Title: PF3D7_0705000 mRNA (guanine-N(7))-methyltransferase, Plasmodium falciparum

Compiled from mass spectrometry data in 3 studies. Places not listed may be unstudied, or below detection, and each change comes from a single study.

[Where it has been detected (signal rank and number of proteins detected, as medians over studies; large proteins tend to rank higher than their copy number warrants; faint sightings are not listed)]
- cultured cells; no. 2000 of 3800 (2 studies, 1900 to 2000)
- gametocytes; no. 2400 of 4300 (1 study)
- asexual blood stage (Plasmodium falciparum with Homo sapiens); no. 3200 of 5900 (1 study)